**Chd5 (Chromodomain-helicase-DNA-binding protein 5) in Mus musculus [A2A8L1]**

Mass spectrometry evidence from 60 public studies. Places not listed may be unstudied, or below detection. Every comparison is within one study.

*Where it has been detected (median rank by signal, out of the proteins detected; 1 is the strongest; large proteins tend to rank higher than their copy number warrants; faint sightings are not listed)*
forebrain excitatory neurons  #850 of 4700 (1 study)
tendon  #640 of 2300 (1 study)
Th17 cells  #980 of 3100 (1 study)
colon (Mus musculus with Citrobacter rodentium)  #1500 of 4700 (1 study)
cortical GFP-negative cells  #1400 of 3900 (2 studies, 810 to 2000)
embryo head  #2100 of 7400 (1 study)
cerebral microvessels  #1200 of 2300 (1 study)
frontal cortex  #2200 of 5400 (2 studies, 860 to 3500)
cortical neurons  #2900 of 6500 (4 studies, 2400 to 3600)
round spermatids  #2800 of 6100 (2 studies, 2100 to 3500)
dentate gyrus granule cell layer  #2300 of 3700 (1 study)
posterior presomitic mesoderm  #3400 of 7400 (1 study)
somites  #3500 of 7500 (1 study)
hippocampal CA pyramidal cell layer  #2500 of 3800 (1 study)
kidney tubules  #3400 of 6600 (1 study)
prefrontal cortex  #3300 of 6200 (1 study)
anterior presomitic mesoderm  #3700 of 7500 (1 study)
brain  #3800 of 7500 (11 studies, middle half 3000 to 4400)
retina  #3700 of 6700 (2 studies, 3600 to 3800)
mIMCD3 cells  #3300 of 5400 (1 study)
hippocampal neurons  #4100 of 8000 (1 study)
primary neurons  #4400 of 9200 (1 study)
kidney  #3500 of 5100 (3 studies, 3500 to 7100)
striatum  #4400 of 7800 (3 studies, 3900 to 4400)
cerebral cortex  #4300 of 7000 (4 studies, 1300 to 5600)
thalamus  #4900 of 8800 (1 study)
ovary  #4900 of 7900 (1 study)
lung  #4600 of 6600 (1 study)
spinal cord macrophages  #5300 of 8400 (1 study)
hippocampus  #5000 of 7300 (3 studies, 3700 to 5200)
spermatocytes  #4900 of 7000 (1 study)
testis  #5700 of 8400 (1 study)

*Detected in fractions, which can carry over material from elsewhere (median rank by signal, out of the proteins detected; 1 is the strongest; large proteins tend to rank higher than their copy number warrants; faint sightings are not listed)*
forebrain excitatory neurons, nucleus  #93 of 2100 (1 study)
brain, pericentric heterochromatin  #260 of 2800 (1 study)

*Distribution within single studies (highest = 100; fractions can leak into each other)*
brain pericentric heterochromatin 100, brain nucleus 5, liver pericentric heterochromatin 2, liver nucleus 1
brain 100, kidney 44, liver 37
fractions of neural stem cells: nucleus 100, whole 22, cytosol 11
olfactory bulb 100, frontal cortex 95, hippocampus 87, tectum 85, down to cerebellum 36

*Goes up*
brain of C57BL/6J mice; 4 weeks vs 1 week of age: 1.7x (n=9)
neocortex lysate of CD-1 mice; P0 vs E17: 4.4x (n=3)
sorted male germ cells from mouse testis; round spermatids vs late diplotene spermatocytes: 8.1x (n=3)

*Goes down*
membrane fraction of bone marrow cells from INR leukemic mice co-cultured with bone marrow endothelial cells; Compound 27 Elovl1 inhibitor (7 days) vs vehicle: 1.7x (n=3)

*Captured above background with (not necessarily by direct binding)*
immunoprecipitates from brain hemispheres of newborn (P0) mice; anti-MYT1L pull-down vs IgG control, in wild-type mice: 5.7x (n=3)
immunoprecipitates from brain hemispheres of newborn (P0) mice; anti-MYT1L pull-down vs IgG control, in heterozygous Myt1l mutant mice: 15x (n=3)
immunoprecipitates from brain hemispheres of newborn (P0) mice; anti-MYT1L pull-down vs IgG control, in homozygous Myt1l mutant mice: 7.5x (n=3)
BioID streptavidin pull-downs from cultured mouse cortical neurons; MECP2 BioID pull-down vs luciferase BioID control: 2.5x (n=3)
anti-FLAG pull-downs from nuclear extracts of mouse E14 embryonic stem cells; Mta3-FLAG pull-down vs untagged control pull-down: quantified only in Mta3 bait (n=3, technical repeats)
anti-FLAG pull-downs from nuclear extract of mouse epiblast stem cells; MBD3-3xFLAG pull-down vs untagged control pull-down: quantified only in MBD3-FLAG (n=3)

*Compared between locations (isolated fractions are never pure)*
Mus musculus brain; pericentric heterochromatin vs whole nuclei, brain: 17x higher (n=3)
Mus musculus; isolated brain endothelial cells vs full brain tissue: quantified only in Full brain (n=4)
Mus musculus; cerebellum vs frontal cortex: 2.7x lower (n=8)
Mus musculus; GFP-positive interneurons vs GFP-negative cells, both sham: 1.8x higher (n=6)
Mus musculus; kidney vs brain: 2.3x lower (n=2)
Mus musculus; liver vs brain: 2.7x lower (n=2)
mouse neural stem cells; nucleus vs whole cell input: 4.2x higher (n=4)
mouse neural stem cells; nucleus vs cytosol: 8.6x higher (n=4)

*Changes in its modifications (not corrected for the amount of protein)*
S1183 phosphorylation (A2A8L1): cultured hippocampal neurons from mouse embryos (DIV21); high KCl (56 mM, 5 min) vs low KCl (5.6 mM, 5 min): 2.2x higher (n=4)